## Peptidase inhibitor 16 (PI16), Equus caballus [F6QXQ3]

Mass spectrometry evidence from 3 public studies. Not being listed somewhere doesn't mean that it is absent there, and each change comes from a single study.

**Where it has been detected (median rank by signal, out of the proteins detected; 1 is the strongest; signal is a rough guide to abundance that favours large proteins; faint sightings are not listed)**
right atrium; rank 1700 of 4800 (1 study)
right ventricle; rank 2200 of 4600 (1 study)
common digital extensor tendon; rank 2100 of 3800 (1 study)
left atrium; rank 2200 of 3800 (2 studies, 2100 to 2200)
left ventricle; rank 2800 of 4500 (1 study)
superficial digital flexor tendon; rank 3000 of 4600 (1 study)

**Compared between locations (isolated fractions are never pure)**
Equus caballus; deep digital flexor tendon vs common digital extensor tendon: 1.7x lower (n=19)
Equus caballus; superficial digital flexor tendon vs common digital extensor tendon: 1.8x lower (n=19)